**PTER, N-acetyltaurine hydrolase, Homo sapiens (entries 1 to 262 of 524)**

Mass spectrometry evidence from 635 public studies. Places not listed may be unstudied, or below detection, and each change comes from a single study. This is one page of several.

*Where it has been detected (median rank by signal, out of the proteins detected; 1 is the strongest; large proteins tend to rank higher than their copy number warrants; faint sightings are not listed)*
  skin-derived mast cells  #520 of 4100 (1 study)
  adipose tissue mast cells  #530 of 3000 (1 study)
  skin mast cells  #540 of 2900 (1 study)
  OE33 cells  #690 of 4600 (2 studies, 380 to 990)
  bone marrow mesenchymal progenitor cells  #680 of 3500 (1 study)
  renal proximal tubular epithelial cells  #1000 of 7500 (1 study)
  kidney  #580 of 2500 (9 studies, middle half 440 to 710)
  renal proximal tubular epithelial cells (Homo sapiens with BK polyomavirus)  #1000 of 7500 (1 study)
  kidney cortex  #840 of 4600 (2 studies, 820 to 860)
  synovial membrane  #1100 of 7000 (1 study)
  LNCaP AI cells  #1100 of 6700 (1 study)
  T-ALL cells  #1200 of 7500 (1 study)
  naive T cells  #1100 of 5400 (1 study)
  kidney tubules  #1000 of 5000 (1 study)
  Caco-2 cells  #1100 of 5200 (5 studies, 530 to 4700)
  kidney tubulointerstitium  #1200 of 6800 (1 study)
  left atrium  #1100 of 5300 (1 study)
  right atrium  #1100 of 5200 (2 studies, 950 to 1300)
  placenta barrier model  #1300 of 7000 (1 study)
  choroid plexus organoids  #1300 of 6300 (1 study)
  right ventricle myocardium  #820 of 2600 (1 study)
  tear fluid  #900 of 3100 (4 studies, 590 to 1600)
  urothelial cells (Homo sapiens with BK polyomavirus)  #1500 of 7500 (1 study)
  mobilized peripheral blood CD34+ cells  #1600 of 8300 (1 study)
  dermal interstitial fluid  #620 of 1300 (1 study)
  articular chondrocytes  #1500 of 7200 (1 study)
  subcutaneous adipose tissue  #1100 of 3900 (3 studies, 1100 to 2000)
  AML cells  #1400 of 5700 (3 studies, 1100 to 1600)
  memory T cells  #1300 of 5500 (1 study)
  CD4+CCR6+ T cells  #1300 of 5000 (1 study)
  urothelial cells  #1600 of 7500 (1 study)
  circulating osteoprogenitor cells  #1000 of 2900 (1 study)
  HEL cells  #1400 of 5500 (1 study)
  exocrine pancreas  #1500 of 5800 (2 studies, 1300 to 1700)
  CD8+ T cells  #890 of 2100 (1 study)
  Caki-1 cells  #1100 of 3400 (1 study)
  primary hepatocytes  #1400 of 4900 (3 studies, 1200 to 1700)
  jejunal enterocytes  #1600 of 6200 (1 study)
  THP-1 macrophages  #1500 of 5500 (7 studies, 1200 to 2800)
  LS1034 cells  #1800 of 7900 (1 study)
  exocrine pancreas parenchyma  #1600 of 5900 (1 study)
  skull bone marrow  #1400 of 4300 (1 study)
  upper respiratory tract swabs (Homo sapiens with Severe acute respiratory syndrome coronavirus 2)  #720 of 1200 (1 study)
  mammary xenograft tumor (Homo sapiens with Mus musculus)  #1900 of 8100 (1 study)
  liver spheroids  #1600 of 5900 (1 study)
  NCI-H1568 cells  #1800 of 7200 (1 study)
  leukemic stem/progenitor cells  #1900 of 7800 (1 study)
  epidermis  #1100 of 2600 (1 study)
  cultured cancer cells  #2000 of 8300 (1 study)
  THP-1 macrophages (Homo sapiens with Vaccinia virus)  #1900 of 7200 (1 study)
  pancreas  #1100 of 2600 (7 studies, 160 to 1200)
  Capan-2 cells  #1500 of 4900 (1 study)
  thyroid gland  #1400 of 4100 (2 studies, 1300 to 1600)
  cartilage chondrocytes  #1300 of 3100 (1 study)
  Kasumi-1 cells  #1600 of 4500 (3 studies, 1200 to 2800)
  Calu-3 cells (Homo sapiens with Severe acute respiratory syndrome coronavirus 2)  #2000 of 7400 (4 studies, 1400 to 3200)
  CD34+ hematopoietic stem/progenitor cells  #1900 of 7000 (1 study)
  RS4;11 cells  #1800 of 5800 (1 study)
  UMRC-2 cells  #1100 of 2400 (1 study)
  jejunal mucosa  #1900 of 6400 (1 study)
  chronic lymphocytic leukemia cells  #1500 of 3800 (3 studies, 1300 to 2300)
  prostate cancer organoids  #2000 of 7100 (1 study)
  HEL92.1.7 cells  #1800 of 5800 (1 study)
  breast  #1900 of 6600 (2 studies, 1800 to 2100)
  skin tumor  #1900 of 6500 (1 study)
  hepatocytes  #1500 of 3800 (6 studies, 1100 to 2200)
  cervical squamous cell carcinoma cells  #1900 of 6300 (1 study)
  OPM-2 cells  #2200 of 8100 (1 study)
  DLD-1 cells  #1800 of 5600 (6 studies, 1000 to 2900)
  kidney tubular epithelial cells  #2400 of 9200 (1 study)
  intestinal organoid monolayers (Homo sapiens with microbial community)  #2000 of 6300 (1 study)
  MFM223 and MDA-MB-231 cells  #2000 of 6900 (1 study)
  MOLM-13 cells  #1900 of 5800 (3 studies, 1500 to 2500)
  visceral adipose tissue  #990 of 1600 (1 study)
  OCI-AML3 cells  #1700 of 4300 (3 studies, 1200 to 2400)
  pancreatic islets  #1700 of 4700 (3 studies, 1300 to 3000)
  AsPC-1 cells  #1600 of 4000 (3 studies, 1300 to 1700)
  naive B cells  #1500 of 3300 (2 studies, 1000 to 1900)
  Ramos cells  #2100 of 6600 (3 studies, 1800 to 2300)
  THP-1 cells  #2000 of 6000 (11 studies, middle half 1300 to 2300)
  143B cells  #1700 of 4500 (1 study)
  RERF-LC-KJ cells  #1500 of 3300 (1 study)
  MV4-11 cells  #2100 of 6700 (5 studies, 1700 to 2800)
  ACHN cells  #1500 of 3400 (1 study)
  A549-hACE2 cells  #2100 of 6700 (1 study)
  ES-2 cells  #1800 of 4800 (1 study)
  MD55A3 cells  #2300 of 7700 (1 study)
  heart left ventricle  #2000 of 5500 (3 studies, 1500 to 2100)
  colorectal adenoma  #1900 of 5200 (2 studies, 1500 to 2300)
  T2 cells  #1800 of 4700 (1 study)
  ovarian carcinoma  #1800 of 4400 (1 study)
  LS180 cells  #2800 of 11000 (1 study)
  bone marrow mesenchymal stromal cells  #2100 of 5800 (1 study)
  NALM-6 cells  #2400 of 8100 (1 study)
  jejunal enteroids  #2200 of 6700 (1 study)
  podocytes  #1400 of 2700 (2 studies, 1200 to 1600)
  bone marrow plasma cells  #2100 of 5900 (1 study)
  blood platelets  #1800 of 4100 (1 study)
  microglia  #2300 of 7200 (1 study)
  Caki-2 cells  #1600 of 3300 (1 study)
  MUTZ-3 cells  #1800 of 4200 (1 study)
  MIA PaCa-2 cells  #2200 of 6100 (7 studies, 1700 to 5200)
  A549-hACE2 cells (Homo sapiens with Severe acute respiratory syndrome coronavirus 2)  #2300 of 6700 (1 study)
  peripheral blood mononuclear cells  #2200 of 5900 (5 studies, 1400 to 2500)
  RC-K8 cells  #2500 of 7800 (1 study)
  RCC4 cells  #2200 of 6300 (1 study)
  liver  #2000 of 4800 (16 studies, middle half 1700 to 2300)
  bronchoalveolar lavage fluid  #2000 of 4600 (1 study)
  urine  #1400 of 2200 (3 studies, 890 to 1500)
  RKO cells  #2200 of 5900 (7 studies, 840 to 3300)
  A549 cells (Homo sapiens with Influenza A virus)  #2700 of 8600 (3 studies, 2600 to 5500)
  THP-1 cells (Homo sapiens with Semliki Forest virus)  #2000 of 4900 (1 study)
  SupT1 cells  #1400 of 2300 (1 study)
  B cells  #1600 of 2900 (3 studies, 830 to 1900)
  HFF-1 cells (Homo sapiens with Human betaherpesvirus 5)  #2100 of 5100 (1 study)
  left ventricle  #2000 of 4700 (4 studies, 1100 to 2800)
  anterior lens capsule  #2200 of 5500 (1 study)
  HCT116 cells  #2300 of 6000 (25 studies, middle half 2000 to 3200)
  pancreatic stroma  #2200 of 5300 (1 study)
  EGI-1 cells  #2300 of 5800 (1 study)
  H460 cells  #2400 of 6500 (1 study)
  thyroid  #1300 of 1900 (1 study)
  A549 cells (Homo sapiens with Severe acute respiratory syndrome coronavirus 2)  #2300 of 6000 (2 studies, 2100 to 2500)
  left ventricle myocardium  #1600 of 2700 (2 studies, 1200 to 1900)
  lung  #2200 of 5300 (6 studies, 1900 to 2500)
  patient-derived tumoroids  #2500 of 6600 (1 study)
  Jurkat cells  #2400 of 6500 (13 studies, middle half 2000 to 2900)
  colon goblet cells  #2500 of 6800 (1 study)
  lung adenocarcinoma cells  #2600 of 7100 (2 studies, 2300 to 2900)
  right atrial appendage  #1900 of 3900 (1 study)
  AML blasts  #2300 of 5800 (2 studies, 1300 to 3400)
  K562 cells  #2400 of 6200 (17 studies, middle half 1900 to 3100)
  synovial fibroblasts  #2400 of 6000 (1 study)
  carotid atherosclerotic plaque  #2100 of 4400 (1 study)
  mitral valve  #1700 of 3000 (1 study)
  KM12L4a cells  #2300 of 5600 (1 study)
  ovarian tumor  #2600 of 7300 (3 studies, 2600 to 2700)
  conventional CD4+ T cells  #1700 of 3000 (1 study)
  regulatory T cells  #1700 of 3100 (1 study)
  SNU-C5 cells (Homo sapiens with Escherichia coli)  #3000 of 9100 (1 study)
  KM12C cells  #2600 of 6800 (1 study)
  pancreatic neuroendocrine neoplasm  #2600 of 7000 (1 study)
  pelvis bone marrow  #2300 of 5500 (1 study)
  alveolar type 2 epithelial cells  #1600 of 2600 (1 study)
  esophagus  #2400 of 5900 (2 studies, 2000 to 2800)
  olfactory bulb  #1700 of 3000 (2 studies, 1600 to 1800)
  skeletal muscle fibers  #1500 of 2200 (1 study)
  breast tumor  #2200 of 4700 (4 studies, 2000 to 2500)
  OE19 cells  #1800 of 3200 (1 study)
  neutrophils  #2300 of 5000 (1 study)
  melanoma  #2500 of 6100 (2 studies, 2200 to 2800)
  H441 cells  #2800 of 7700 (2 studies, 2700 to 3000)
  peripheral blood leukocytes  #2000 of 4100 (1 study)
  lung tumor  #2600 of 6600 (3 studies, 2100 to 4300)
  heart  #2100 of 4200 (1 study)
  THP-1 cells (Homo sapiens with Mycobacterium marinum)  #1800 of 3100 (1 study)
  U1 cells (Homo sapiens with Human immunodeficiency virus 1)  #2600 of 6400 (1 study)
  BT-549 cells  #2800 of 7500 (1 study)
  MCF10A cells  #2800 of 7300 (4 studies, 1600 to 3900)
  HepaRG cells  #1600 of 2400 (1 study)
  sperm  #2300 of 5000 (3 studies, 2200 to 4100)
  giant cell tumor of bone cells  #2700 of 7000 (1 study)
  left atrial appendage  #1500 of 2200 (1 study)
  A549 cells  #2800 of 7200 (19 studies, middle half 2300 to 3200)
  SNU-C5 cells  #2900 of 8000 (1 study)
  hepatocyte spheroids  #2000 of 3700 (1 study)
  HPAF-II cells  #2300 of 4900 (1 study)
  honeycomb cyst airway  #2000 of 3500 (1 study)
  endothelial colony forming cells  #3000 of 8300 (1 study)
  HEK293 Flp-In cells  #3000 of 8400 (1 study)
  A549 cells (Homo sapiens with Simian adenovirus Y25 with Severe acute respiratory syndrome coronavirus 2)  #2600 of 6400 (1 study)
  HK-2 cells (Homo sapiens with Severe acute respiratory syndrome coronavirus 2)  #2200 of 4300 (1 study)
  T cells  #2100 of 4200 (4 studies, 840 to 2600)
  monocytes  #1600 of 2300 (1 study)
  KG-1 cells  #2600 of 6000 (1 study)
  Calu-3 cells  #2900 of 7400 (2 studies, 1600 to 4100)
  myocardium  #1800 of 2800 (1 study)
  spleen  #1900 of 3200 (1 study)
  prostate tumor orthograft (Homo sapiens with Mus musculus)  #1800 of 3000 (1 study)
  LM2 cells  #2900 of 7400 (1 study)
  HT-29 cells  #3100 of 8300 (4 studies, 2800 to 4500)
  stem cell-derived cardiomyocyte aggregates  #2100 of 4000 (1 study)
  ARPE-19 cells  #2700 of 6600 (2 studies, 2600 to 2900)
  VCaP cells  #2900 of 7100 (1 study)
  ileum  #2000 of 3500 (1 study)
  enteroids  #2700 of 6300 (1 study)
  H1299 cells  #3000 of 7500 (2 studies, 1900 to 4100)
  A431 cells  #2700 of 6200 (4 studies, 1500 to 4600)
  H4 neuroglioma cells  #2000 of 3500 (1 study)
  SKOV3-IP1 cells  #2700 of 6300 (1 study)
  JeKo-1 cells  #2600 of 5500 (1 study)
  intestinal epithelial cell monolayers  #2500 of 5500 (1 study)
  induced regulatory T cells  #2000 of 3500 (1 study)
  KG-1a cells  #2700 of 6000 (1 study)
  MOLT-4 cells  #2700 of 6100 (1 study)
  HGEK-16 gingival keratinocytes (Homo sapiens with Aggregatibacter aphrophilus)  #2000 of 3300 (1 study)
  monocyte-derived macrophages  #2700 of 5700 (6 studies, 2000 to 3200)
  rectal cancer  #2200 of 4000 (1 study)
  liver metastasis  #3000 of 7000 (1 study)
  colorectal tumor  #2200 of 4000 (3 studies, 2100 to 2700)
  SK-MEL-2 cells  #2900 of 6600 (1 study)
  LNCaP cells  #2800 of 6400 (4 studies, 1600 to 3600)
  skeletal muscle  #2000 of 3200 (5 studies, 1200 to 2300)
  SW620 cells  #2900 of 6700 (4 studies, 2300 to 3200)
  tumor  #2800 of 6200 (1 study)
  coronary artery smooth muscle cells  #2200 of 3800 (1 study)
  colon mucosa  #2200 of 3700 (4 studies, 1600 to 2300)
  peripheral blood leukemia cells  #2700 of 5600 (3 studies, 2500 to 3700)
  A549-ACE2 cells (Homo sapiens with Severe acute respiratory syndrome-related coronavirus)  #2700 of 5700 (1 study)
  SeAx cells  #2100 of 3500 (1 study)
  KURAMOCHI cells  #2600 of 5100 (1 study)
  RPTEC/TERT1 cells  #2300 of 4000 (1 study)
  A549-ACE2 cells (Homo sapiens with Severe acute respiratory syndrome coronavirus 2)  #2700 of 5700 (3 studies, 2600 to 3400)
  A549-ACE2 cells  #2700 of 5700 (3 studies, 2600 to 3500)
  white matter  #2200 of 3600 (1 study)
  MDA-MB-231 cells  #2700 of 5700 (17 studies, middle half 2300 to 3500)
  retinal pigment epithelium  #3100 of 7100 (1 study)
  stem cell-derived islets  #2500 of 4700 (1 study)
  U937 cells  #2800 of 5800 (5 studies, 2000 to 3200)
  limbal epithelial stem cells  #2400 of 4100 (1 study)
  colorectal cancer organoids  #2900 of 6300 (2 studies, 2600 to 3300)
  Caco-2 cells (Homo sapiens with Severe acute respiratory syndrome coronavirus 2)  #2700 of 5200 (3 studies, 2200 to 3900)
  OCI-AML2 cells  #2700 of 5200 (2 studies, 2200 to 3200)
  HMy2.C1R cells  #3300 of 7700 (1 study)
  nasal mucosa  #2300 of 4000 (1 study)
  MCF7 and T47D cells  #3200 of 7400 (1 study)
  aortic valve  #2300 of 3800 (1 study)
  skin  #2400 of 4200 (6 studies, 1300 to 2600)
  ME-1 cells  #2900 of 5800 (1 study)
  luminal progenitor cells  #2900 of 5800 (1 study)
  interventricular septum  #2800 of 5400 (1 study)
  A2780 cells  #3000 of 6300 (2 studies, 2700 to 3300)
  endometrium  #2400 of 4000 (1 study)
  22Rv1 cells  #3200 of 7000 (2 studies)
  CaOV3 cells  #2700 of 5000 (1 study)
  thoracic aorta  #3100 of 6800 (1 study)
  Merkel cell carcinoma xenograft tumor (Homo sapiens with Mus musculus)  #4000 of 11000 (1 study)
  CD3+ T cells  #2100 of 3100 (1 study)
  AMO-1 cells  #2800 of 5300 (1 study)
  A-498 cells  #3300 of 7400 (1 study)
  HPAC cells  #3000 of 6100 (1 study)
  HGEK-16 gingival keratinocytes (Homo sapiens with Aggregatibacter aphrophilus with Aggregatibacter actinomycetemcomitans)  #2200 of 3300 (1 study)
  GP2d cells  #3000 of 6200 (1 study)
  HGEK-16 gingival keratinocytes (Homo sapiens with Aggregatibacter actinomycetemcomitans)  #2200 of 3300 (1 study)
  olfactory mucosa  #2200 of 3300 (1 study)
  colon  #2600 of 4400 (6 studies, 1700 to 4100)
  urinary bladder  #2600 of 4600 (1 study)
  HAP1 cells  #3300 of 7200 (7 studies, 2600 to 4800)
  OCI-Ly1 cells  #3500 of 7900 (1 study)
  NCI-H929 cells  #3700 of 8500 (1 study)
  TEX cells  #3300 of 6800 (1 study)
  HPB-ALL cells  #2300 of 3200 (1 study)
  HFF-1 cells  #3400 of 7200 (2 studies, 2100 to 4600)
  iPSC-derived microglia  #3300 of 6700 (2 studies, 2700 to 3900)
  OCI-AML5 cells  #3100 of 5900 (1 study)
  dermal fibroblasts  #3400 of 7100 (2 studies, 2700 to 4000)
  pancreatic cancer cell lines  #2400 of 3500 (1 study)
  prostate cancer cells  #4000 of 9600 (1 study)
  low-grade serous ovarian carcinoma cell lines  #3000 of 5500 (1 study)
  SIG-M5 cells  #3100 of 5800 (1 study)
  trophoblast stem cells  #2900 of 5200 (2 studies, 2600 to 3300)
  Flp-In 293 cells  #3500 of 7700 (1 study)